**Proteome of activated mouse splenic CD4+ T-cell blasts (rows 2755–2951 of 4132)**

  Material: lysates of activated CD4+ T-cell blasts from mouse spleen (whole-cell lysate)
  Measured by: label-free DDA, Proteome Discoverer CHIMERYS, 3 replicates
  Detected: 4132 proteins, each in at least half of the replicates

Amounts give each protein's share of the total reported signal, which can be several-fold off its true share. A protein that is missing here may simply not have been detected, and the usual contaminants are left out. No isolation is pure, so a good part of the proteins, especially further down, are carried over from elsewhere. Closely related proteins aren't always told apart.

2755. Atpaf2: 12 ppm, known location: mitochondrion
2756. Cmss1: 12 ppm
2757. Tbce: 12 ppm, known location: cytoplasm and cytoskeleton
2758. Trim33: 12 ppm, known location: nucleus
2759. Glrx: 12 ppm, known location: cytoplasm
2760. Smc5: 12 ppm, known location: nucleus and chromosome
2761. Auh: 12 ppm, known location: mitochondrion
2762. Tmem14c: 12 ppm, known location: mitochondrion
2763. Mecr: 12 ppm, known location: mitochondrion
2764. Ttyh3: 12 ppm, known location: cell membrane
2765. Ncoa5: 12 ppm, known location: nucleus
2766. Lztr1: 12 ppm, detected in 2 of 3, known location: endomembrane system and recycling endosome
2767. Armc6: 12 ppm
2768. Fosl1: 12 ppm, known location: nucleus
2769. Riok1: 12 ppm, known location: cytoplasm and cytosol
2770. Pdxdc1: 12 ppm
2771. Nfu1: 12 ppm, known location: mitochondrion and cytoplasm
2772. Ppm1h: 12 ppm, known location: nucleus and cytoplasm
2773. Entpd1: 12 ppm, known location: membrane and caveola
2774. Guf1: 12 ppm, known location: mitochondrion
2775. Zbtb8os: 12 ppm
2776. Plek: 12 ppm
2777. Lipa: 12 ppm, known location: lysosome
2778. Tgfbr2: 12 ppm, known location: cell membrane and membrane raft
2779. Lamtor1: 12 ppm, known location: lysosome and late endosome membrane
2780. Nusap1: 12 ppm, known location: cytoplasm and nucleus
2781. Skic2: 12 ppm, known location: nucleus and cytoplasm
2782. Spc25: 12 ppm, known location: nucleus and chromosome
2783. Slmap: 12 ppm, known location: cell membrane and sarcolemma
2784. Gtf2f1: 12 ppm, known location: nucleus
2785. Dock9: 12 ppm, known location: endomembrane system
2786. Gigyf2: 12 ppm
2787. Xiap: 12 ppm, known location: cytoplasm and nucleus
2788. Actr1b: 12 ppm, known location: cytoplasm and cytoskeleton
2789. Shkbp1: 12 ppm, known location: lysosome
2790. Exoc1: 11 ppm, known location: midbody and midbody ring
2791. Cc2d1a: 11 ppm, known location: cytoplasm and nucleus
2792. Brd1: 11 ppm, known location: nucleus and chromosome
2793. Bola2: 11 ppm, known location: cytoplasm and nucleus
2794. Golim4: 11 ppm, known location: Golgi and endosome membrane
2795. Dcp1a: 11 ppm, known location: cytoplasm and p-body
2796. Chd2: 11 ppm, known location: nucleus
2797. Fbxo9: 11 ppm, known location: cytoplasm
2798. Gyg1: 11 ppm, known location: cytoplasm and nucleus
2799. Scly: 11 ppm, known location: cytoplasm and cytosol
2800. Ndufb7: 11 ppm, known location: mitochondrion
2801. Itgb1bp1: 11 ppm, known location: nucleus and cytoplasm
2802. Rps29: 11 ppm, detected in 2 of 3, known location: cytoplasm and cytosol
2803. Rbm26: 11 ppm
2804. Cep43: 11 ppm, known location: cytoplasm and cytoskeleton
2805. Wdr6: 11 ppm, known location: cytoplasm
2806. Arhgef7: 11 ppm, known location: cell junction and focal adhesion
2807. Mrpl17: 11 ppm, known location: mitochondrion
2808. Arl2: 11 ppm, known location: mitochondrion and cytoplasm
2809. Nck1: 11 ppm, known location: cytoplasm and endoplasmic reticulum
2810. Nrf1: 11 ppm, known location: nucleus
2811. Clic5: 11 ppm, detected in 2 of 3, known location: Golgi and cytoplasm
2812. Clcn5: 11 ppm, known location: Golgi and endosome membrane
2813. Suv39h1: 11 ppm, known location: nucleus and nucleoplasm
2814. Tnfrsf26: 11 ppm, detected in 2 of 3, known location: membrane
2815. Rap2a: 11 ppm, known location: midbody and cell projection
2816. S100a6: 11 ppm, known location: nucleus and cytoplasm
2817. Champ1: 11 ppm, known location: nucleus and chromosome
2818. Srbd1: 11 ppm
2819. Ncdn: 11 ppm, known location: cytoplasm and cytosol
2820. Fam76b: 11 ppm, known location: nucleus
2821. Ncor1: 11 ppm, known location: nucleus
2822. Ctsz: 11 ppm, known location: lysosome
2823. Spen: 11 ppm, known location: nucleus
2824. Lrrc57: 11 ppm, known location: membrane
2825. Ythdc1: 11 ppm, known location: nucleus
2826. Bspry: 11 ppm, known location: cytoplasm and membrane
2827. Bnip1: 11 ppm, known location: endoplasmic reticulum and mitochondrion
2828. Rin3: 11 ppm, known location: cytoplasm and cytoplasmic vesicle
2829. Trappc3: 11 ppm, known location: Golgi and endoplasmic reticulum
2830. Pcnp: 11 ppm, known location: nucleus
2831. Samd9l: 11 ppm, known location: early endosome and mitochondrion
2832. Chtop: 11 ppm, known location: nucleus and nucleolus
2833. Cenpv: 11 ppm, known location: chromosome and centromere
2834. Ankrd13a: 11 ppm, known location: cell membrane and late endosome
2835. Faf2: 11 ppm, known location: cytoplasm and lipid droplet
2836. Exoc5: 11 ppm, known location: cytoplasm and midbody
2837. Ptpn9: 11 ppm, known location: cytoplasm
2838. Phykpl: 11 ppm, detected in 2 of 3, known location: mitochondrion
2839. Exoc4: 11 ppm, known location: midbody and midbody ring
2840. Ciao3: 11 ppm
2841. Orc4: 11 ppm, known location: nucleus
2842. Kdm3a: 11 ppm, known location: cytoplasm and nucleus
2843. Lzic: 11 ppm
2844. Adi1: 11 ppm, known location: cytoplasm and nucleus
2845. Dhrs1: 11 ppm, known location: endoplasmic reticulum
2846. Sh3bgrl: 11 ppm, known location: cytoplasm and cytosol
2847. Ptrh2: 11 ppm, known location: mitochondrion
2848. Mrps6: 11 ppm, known location: mitochondrion
2849. Prkrip1: 11 ppm, known location: nucleus and nucleolus
2850. Hmgcl: 11 ppm, known location: mitochondrion and peroxisome
2851. Ints4: 11 ppm, known location: nucleus and cytoplasm
2852. Txk: 11 ppm, known location: cytoplasm and nucleus
2853. Galnt12: 11 ppm, known location: Golgi
2854. Stat5b: 11 ppm, known location: cytoplasm and nucleus
2855. Abhd16a: 11 ppm, known location: membrane
2856. Cdc20: 11 ppm, known location: cytoplasm and cytoskeleton
2857. Nfatc1: 11 ppm, known location: cytoplasm and nucleus
2858. Lsm11: 11 ppm, known location: nucleus
2859. Ndufb11: 11 ppm, known location: mitochondrion
2860. Acsf2: 11 ppm, known location: mitochondrion
2861. Glmn: 11 ppm
2862. Dhx8: 11 ppm, known location: nucleus
2863. Sh2d3c: 11 ppm, known location: cytoplasm and cell membrane
2864. Ric8a: 11 ppm, known location: cytoplasm and cell cortex
2865. Leo1: 10 ppm, known location: nucleus
2866. Il6st: 10 ppm, known location: cell membrane
2867. Opa1: 10 ppm, known location: mitochondrion
2868. Psrc1: 10 ppm, known location: cytoplasm and cytoskeleton
2869. Casp6: 10 ppm, known location: cytoplasm and nucleus
2870. Polr2f: 10 ppm, known location: nucleus and nucleolus
2871. Adprs: 10 ppm, known location: nucleus and cytoplasm
2872. Cpsf7: 10 ppm, known location: nucleus and cytoplasm
2873. Eri1: 10 ppm, known location: cytoplasm and nucleus
2874. Runx1: 10 ppm, known location: nucleus
2875. Hspa1b: 10 ppm, known location: cytoplasm and cytoskeleton
2876. Rrp15: 10 ppm
2877. Pfkfb4: 10 ppm, detected in 2 of 3
2878. Snip1: 10 ppm, known location: nucleus
2879. Rraga: 10 ppm, known location: cytoplasm and nucleus
2880. Rbm43: 10 ppm
2881. Mettl13: 10 ppm, known location: cytoplasm and nucleus
2882. Med14: 10 ppm, known location: nucleus
2883. Nedd9: 10 ppm, detected in 2 of 3, known location: cytoplasm and cell cortex
2884. Rtf1: 10 ppm, known location: nucleus and nucleoplasm
2885. Rbbp6: 10 ppm, known location: nucleus and nucleolus
2886. Pfdn6: 10 ppm
2887. Nipsnap2: 10 ppm, known location: mitochondrion and cytoplasm
2888. Tln2: 10 ppm, known location: cytoplasm and cell junction
2889. Rragc: 10 ppm, known location: cytoplasm and nucleus
2890. Rassf5: 10 ppm, known location: cytoplasm and cytoskeleton
2891. Mrps25: 10 ppm, known location: mitochondrion
2892. Amph: 10 ppm, known location: cytoplasmic vesicle and secretory vesicle
2893. Ndufa11: 10 ppm, known location: mitochondrion
2894. Pccb: 10 ppm, known location: mitochondrion
2895. Itgb3: 10 ppm, known location: cell membrane and cell projection
2896. Mrpl41: 10 ppm, known location: mitochondrion
2897. Pip4k2b: 10 ppm, known location: endoplasmic reticulum and cell membrane
2898. Phlda3: 10 ppm, known location: cytoplasm and membrane
2899. Anapc2: 10 ppm
2900. Abcf3: 10 ppm
2901. Prp4k: 10 ppm, known location: nucleus and chromosome
2902. Ints10: 10 ppm, known location: nucleus
2903. Zmiz1: 10 ppm, known location: nucleus and nucleoplasm
2904. Nhlrc2: 10 ppm, known location: cytoplasm and cytosol
2905. Sts: 10 ppm, known location: microsome membrane and endoplasmic reticulum
2906. Txnl4a: 10 ppm, known location: nucleus
2907. Nedd1: 10 ppm, known location: cytoplasm and cytoskeleton
2908. Mtor: 10 ppm, known location: lysosome and endoplasmic reticulum
2909. Fkbp15: 10 ppm, known location: cytoplasm and cell projection
2910. Traf2: 10 ppm, known location: cytoplasm
2911. Mrpl58: 10 ppm, known location: mitochondrion
2912. Cdk5rap3: 10 ppm, known location: endoplasmic reticulum and cytoplasm
2913. Golph3: 10 ppm, known location: Golgi and mitochondrion
2914. Pxn: 10 ppm, known location: cytoplasm and cytoskeleton
2915. Pex16: 10 ppm, known location: peroxisome
2916. Rpf1: 10 ppm, known location: nucleus and nucleolus
2917. Vps51: 10 ppm, known location: Golgi and recycling endosome
2918. Postn: 10 ppm, known location: Golgi and secreted
2919. Cobll1: 10 ppm
2920. Cops8: 10 ppm, known location: cytoplasm and nucleus
2921. Atp1b1: 9.9 ppm, known location: cell membrane and apical cell membrane
2922. Mrps24: 9.9 ppm, known location: mitochondrion
2923. H1-0: 9.9 ppm, known location: nucleus and chromosome
2924. Snrpc: 9.9 ppm, known location: nucleus
2925. Ube2a: 9.9 ppm, known location: late endosome and lysosome
2926. Sh3glb1: 9.9 ppm, known location: cytoplasm and Golgi
2927. Ube3c: 9.9 ppm, detected in 2 of 3
2928. Pik3c3: 9.9 ppm, known location: midbody and late endosome
2929. Ska1: 9.8 ppm, known location: cytoplasm and cytoskeleton
2930. Erg28: 9.8 ppm, known location: endoplasmic reticulum
2931. Htatsf1: 9.8 ppm, known location: nucleus and chromosome
2932. Dcaf8: 9.7 ppm, known location: nucleus and cytoplasm
2933. Cactin: 9.7 ppm, known location: nucleus and cytoplasm
2934. Apip: 9.7 ppm, known location: cytoplasm
2935. Mlkl: 9.7 ppm, known location: cytoplasm and cell membrane
2936. Mrps18b: 9.7 ppm, known location: mitochondrion
2937. Map4k4: 9.7 ppm, known location: cytoplasm
2938. S100a11: 9.7 ppm, known location: cytoplasm and nucleus
2939. Selplg: 9.7 ppm, known location: cell membrane
2940. Ipcef1: 9.7 ppm, known location: cytoplasm and cell membrane
2941. Ctdp1: 9.6 ppm, known location: nucleus and cytoplasm
2942. Ech1: 9.6 ppm, known location: mitochondrion and peroxisome
2943. Tmx4: 9.6 ppm, known location: nucleus and endoplasmic reticulum
2944. Os9: 9.6 ppm, known location: endoplasmic reticulum
2945. Tle3: 9.6 ppm, known location: nucleus
2946. Tsg101: 9.6 ppm, known location: cytoplasm and early endosome membrane
2947. Man2b2: 9.6 ppm, known location: secreted
2948. Cdc27: 9.6 ppm, known location: nucleus and cytoplasm
2949. Qrich1: 9.6 ppm, known location: nucleus and cytoplasm
2950. Zcchc8: 9.6 ppm, known location: nucleus and nucleoplasm
2951. Rpusd2: 9.6 ppm